C28G1.5 RING-type domain-containing protein in Caenorhabditis elegans

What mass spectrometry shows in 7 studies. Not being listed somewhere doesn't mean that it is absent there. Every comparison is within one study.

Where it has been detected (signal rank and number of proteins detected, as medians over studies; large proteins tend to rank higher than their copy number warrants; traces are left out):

larva  rank 1600 of 3300 (1 study)
young adult  rank 2100 of 5400 (1 study)
whole organism  rank 2300 of 4100 (2 studies, 1900 to 2700)
dauer larva  rank 2000 of 3100 (1 study)
whole body  rank 3200 of 5100 (3 studies, 2900 to 3200)